**agla (Glycogen debranching enzyme) in Danio rerio**

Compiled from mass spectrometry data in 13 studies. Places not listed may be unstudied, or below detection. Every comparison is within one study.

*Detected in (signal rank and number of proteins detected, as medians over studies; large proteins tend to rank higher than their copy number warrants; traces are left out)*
liver [#89 of 700 (1 study)]
ventricle [#300 of 5000 (1 study)]
gut [#97 of 480 (1 study)]
atrium [#360 of 5300 (1 study)]
heart [#270 of 1200 (1 study)]
heart ventricle [#220 of 440 (1 study)]
sperm [#780 of 4700 (1 study)]
gastrointestinal tract [#500 of 1700 (1 study)]
heart atrium [#380 of 830 (1 study)]
embryo [#1200 of 5700 (2 studies, 980 to 1500)]
larval trunk [#1300 of 5700 (1 study)]
eye [#920 of 2700 (1 study)]
PAC2 cells [#2300 of 6400 (1 study)]

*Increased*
day 14 (stationary phase) vs day 8 (exponential phase) — zebrafish PAC2 embryonic cell line cultured cells — 1.5-fold (n=4)
day 28 (late stationary phase) vs day 4 (early exponential phase) — zebrafish PAC2 embryonic cell line cultured cells — 2.6-fold (n=3)
day 18 (early stationary phase) vs day 7 (mid-exponential phase) — zebrafish PAC2 embryonic cell line cultured cells — 2.5-fold (n=3)